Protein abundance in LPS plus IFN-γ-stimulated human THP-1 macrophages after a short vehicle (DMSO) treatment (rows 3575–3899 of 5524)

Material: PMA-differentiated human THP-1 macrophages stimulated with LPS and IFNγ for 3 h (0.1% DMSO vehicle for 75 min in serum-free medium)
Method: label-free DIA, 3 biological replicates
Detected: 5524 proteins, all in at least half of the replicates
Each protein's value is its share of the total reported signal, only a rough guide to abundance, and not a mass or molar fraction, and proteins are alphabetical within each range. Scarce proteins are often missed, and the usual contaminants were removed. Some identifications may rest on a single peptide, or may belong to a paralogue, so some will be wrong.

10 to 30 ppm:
AARSD1 [Q9BTE6]; ABCC1 [P33527]; ACSF3 [Q4G176]; ACSS1 [Q9NUB1]; ADI1 [Q9BV57]; ADO [Q96SZ5]; AFG2A [Q8NB90]; AKT2 [P31751]; ANAPC10 [Q9UM13].
ANKRD13A [Q8IZ07]; ANKZF1 [Q9H8Y5]; APP [P05067]; ARMC9 [Q7Z3E5]; ATL2 [Q8NHH9]; ATM [Q13315]; ATP2C1 [P98194]; ATPAF2 [Q8N5M1]; BAG3 [O95817].
BAK1 [Q16611]; BCL10 [O95999]; BLOC1S1 [P78537]; BLOC1S3 [Q6QNY0]; BLTP2 [Q14667]; BRD8 [Q9H0E9]; C2CD5 [Q86YS7]; CAMSAP1 [Q5T5Y3]; CAPN7 [Q9Y6W3].
CASP9 [P55211]; CCDC59 [Q9P031]; CCDC90B [Q9GZT6]; CCNA2 [P20248]; CD4 [P01730]; CDC23 [Q9UJX2]; CDC27 [P30260]; CENPC [Q03188]; CEP131 [Q9UPN4].
CGGBP1 [Q9UFW8]; CHAF1B [Q13112]; CHCHD1 [Q96BP2]; CHD2 [O14647]; CHD8 [Q9HCK8]; CHMP2B [Q9UQN3]; CHTF18 [Q8WVB6]; CLGN [O14967]; CLYBL [Q8N0X4].
COG1 [Q8WTW3]; COG5 [Q9UP83]; COG7 [P83436]; COL7A1 [Q02388]; COMMD1 [Q8N668]; COPS7A [Q9UBW8]; CPEB2 [Q7Z5Q1]; CTBS [Q01459]; CUSTOS [Q96C57].
CUX1 [P39880]; CYB5R2 [Q6BCY4]; CYB5R4 [Q7L1T6]; CYBRD1 [Q53TN4]; CYLD [Q9NQC7]; CYTH1 [Q15438]; DAXX [Q9UER7]; DCAF1 [Q9Y4B6]; DDA1 [Q9BW61].
DDAH1 [O94760]; DDX28 [Q9NUL7]; DENND10 [Q8TCE6]; DENND4A [Q7Z401]; DLGAP5 [Q15398]; DNAAF5 [Q86Y56]; DNAJC17 [Q9NVM6]; DNTTIP1 [Q9H147]; DPH5 [Q9H2P9].
EDEM1 [Q92611]; EGLN1 [Q9GZT9]; EIF4EBP2 [Q13542]; EIPR1 [Q53HC9]; ELP3 [Q9H9T3]; EMC10 [Q5UCC4]; ENOSF1 [Q7L5Y1]; EPSTI1 [Q96J88]; ERI1 [Q8IV48].
ERO1B [Q86YB8]; ETNK1 [Q9HBU6]; EXO5 [Q9H790]; FGFR1OP2 [Q9NVK5]; FIBP [O43427]; FLYWCH2 [Q96CP2]; FMNL3 [Q8IVF7]; FNBP4 [Q8N3X1]; FRMD8 [Q9BZ67].
FTO [Q9C0B1]; FXN [Q16595]; GCA [P28676]; GDAP2 [Q9NXN4]; GDE1 [Q9NZC3]; GEM [P55040]; GEMIN2 [O14893]; GFM2 [Q969S9]; GLE1 [Q53GS7].
GMDS [O60547]; GNA15 [P30679]; GNE [Q9Y223]; GOLGA7 [Q7Z5G4]; GOLM1 [Q8NBJ4]; GPAT4 [Q86UL3]; GPR89A/GPR89B [B7ZAQ6]; GTF2E2 [P29084]; GTF3C2 [Q8WUA4].
GTPBP10 [A4D1E9]; GTPBP6 [O43824]; HAAO [P46952]; HDAC3 [O15379]; HDAC6 [Q9UBN7]; HDAC8 [Q9BY41]; HDHD3 [Q9BSH5]; HEATR5B [Q9P2D3]; HERPUD1 [Q15011].
HGSNAT [Q68CP4]; HPF1 [Q9NWY4]; HRAS [P01112]; HSD17B8 [Q92506]; HYI [Q5T013]; IFITM3 [Q01628]; IFT25 [Q9Y547]; IL1RAP [Q9NPH3]; IL1RN [P18510].
IMPA2 [O14732]; INA [Q16352]; INPP5B [P32019]; INSR [P06213]; INTS2 [Q9H0H0]; IRS2 [Q9Y4H2]; ITGA6 [P23229]; ITPR2 [Q14571]; ITPRID2 [P28290].
KIAA1143 [Q96AT1]; KIFBP [Q96EK5]; KLHDC4 [Q8TBB5]; KNOP1 [Q1ED39]; KNTC1 [P50748]; KTI12 [Q96EK9]; L2HGDH [Q9H9P8]; LAMTOR4 [Q0VGL1]; LCLAT1 [Q6UWP7].
LPCAT1 [Q8NF37]; LPCAT4 [Q643R3]; LRRC8D [Q7L1W4]; LST1 [O00453]; MAD1L1 [Q9Y6D9]; MAN1A1 [P33908]; MCU [Q8NE86]; MEAF6 [Q9HAF1]; MED14 [O60244].
MED17 [Q9NVC6]; MED23 [Q9ULK4]; MED24 [O75448]; MED6 [O75586]; METTL1 [Q9UBP6]; MICAL2 [O94851]; MICALL1 [Q8N3F8]; MIER1 [Q8N108]; MIOS [Q9NXC5].
MKLN1 [Q9UL63]; MMTAG2 [Q9BU76]; MORC3 [Q14149]; MORF4L2 [Q15014]; MRAS [O14807]; MRI1 [Q9BV20]; MRPL10 [Q7Z7H8]; MRPS24 [Q96EL2]; MTCL2 [O94964].
MTF2 [Q9Y483]; MXRA7 [P84157]; MYO1C [O00159]; NAT14 [Q8WUY8]; NCOR1 [O75376]; NDUFA2 [O43678]; NDUFAF6 [Q330K2]; NDUFB1 [O75438]; NDUFS5 [O43920].
NFATC2 [Q13469]; NFKBIA [P25963]; NKIRAS2 [Q9NYR9]; NOCT [Q9UK39]; NOP53 [Q9NZM5]; NOSIP [Q9Y314]; NOTCH2 [Q04721]; NPEPL1 [Q8NDH3]; NRDE2 [Q9H7Z3].
NSUN5 [Q96P11]; NT5DC3 [Q86UY8]; NUB1 [Q9Y5A7]; NUBP1 [P53384]; NUDT18 [Q6ZVK8]; NUF2 [Q9BZD4]; NUP188 [Q5SRE5]; OMA1 [Q96E52]; OSBPL1A [Q9BXW6].
OTUD4 [Q01804]; OXR1 [Q8N573]; PANK4 [Q9NVE7]; PCIF1 [Q9H4Z3]; PDCD2 [Q16342]; PDK3 [Q15120]; PEX16 [Q9Y5Y5]; PFKFB4 [Q16877]; PHYKPL [Q8IUZ5].
PIGU [Q9H490]; PIK3AP1 [Q6ZUJ8]; PILRA [Q9UKJ1]; PLEKHA2 [Q9HB19]; PMAIP1 [Q13794]; PNISR [Q8TF01]; POLA2 [Q14181]; POLR2G [P62487]; POLR2M [P0CAP2].
PPM1A [P35813]; PPP1R3D [O95685]; PPP4R3B [Q5MIZ7]; PRAG1 [Q86YV5]; PRC1 [O43663]; PRDM1 [O75626]; PRKACB [P22694]; PRPF39 [Q86UA1]; PSEN1 [P49768].
PSMB5 [P28074]; RAB43 [Q86YS6]; RAMAC [Q9BTL3]; RBM5 [P52756]; RBM6 [P78332]; RDH13 [Q8NBN7]; RIPK1 [Q13546]; RNF13 [O43567]; RPF1 [Q9H9Y2].
RPRD1A [Q96P16]; RRM2B [Q7LG56]; RUNX1 [Q01196]; S100P [P25815]; SATB2 [Q9UPW6]; SCAF1 [Q9H7N4]; SCFD2 [Q8WU76]; SETMAR [Q53H47]; SETX [Q7Z333].
SHMT1 [P34896]; SLC25A44 [Q96H78]; SLC2A6 [Q9UGQ3]; SLC38A10 [Q9HBR0]; SLC39A11 [Q8N1S5]; SLC9A1 [P19634]; SLFN11 [Q7Z7L1]; SLMAP [Q14BN4]; SMARCA4 [P51532].
SMG9 [Q9H0W8]; SMYD3 [Q9H7B4]; SNX17 [Q15036]; SNX4 [O95219]; SORBS3 [O60504]; SORL1 [Q92673]; SPECC1 [Q5M775]; SPOUT1 [Q5T280]; STAG1 [Q8WVM7].
STARD7 [Q9NQZ5]; STX10 [O60499]; STX11 [O75558]; STXBP5 [Q5T5C0]; SUN1 [O94901]; SYNJ1 [O43426]; TANGO2 [Q6ICL3]; TATDN3 [Q17R31]; TBC1D23 [Q9NUY8].
TCEAL3 [Q969E4]; TFDP1 [Q14186]; THBD [P07204]; TIGAR [Q9NQ88]; TIMM21 [Q9BVV7]; TMED1 [Q13445]; TMEM177 [Q53S58]; TMEM230 [Q96A57]; TOMM40L [Q969M1].
TRAFD1 [O14545]; TRAPPC13 [A5PLN9]; TRIM13 [O60858]; TRIOBP [Q9H2D6]; TRIP4 [Q15650]; TRIT1 [Q9H3H1]; TRMT1 [Q9NXH9]; TRMT11 [Q7Z4G4]; TRPS1 [Q9UHF7].
TRRAP [Q9Y4A5]; TSC2 [P49815]; TTC13 [Q8NBP0]; TTC38 [Q5R3I4]; TUBGCP4 [Q9UGJ1]; TXNIP [Q9H3M7]; UAP1 [Q16222]; UBAP1 [Q9NZ09]; UBE3C [Q15386].
UBE4B [O95155]; UIMC1 [Q96RL1]; UPF3B [Q9BZI7]; URB2 [Q14146]; URI1 [O94763]; USP13 [Q92995]; USP48 [Q86UV5]; UTP25 [Q68CQ4]; UVRAG [Q9P2Y5].
VPS28 [Q9UK41]; VPS37A [Q8NEZ2]; VSIR [Q9H7M9]; WAPL [Q7Z5K2]; WBP4 [O75554]; WDR37 [Q9Y2I8]; WIPI2 [Q9Y4P8]; WIZ [O95785]; WRNIP1 [Q96S55].
XPNPEP3 [Q9NQH7]; YBX3 [P16989]; YIF1A [O95070]; YIPF6 [Q96EC8]; ZGPAT [Q8N5A5]; ZMYM4 [Q5VZL5]; ZNF280D [Q6N043]; ZNF800 [Q2TB10]; ZNF830 [Q96NB3].
ZYG11B [Q9C0D3].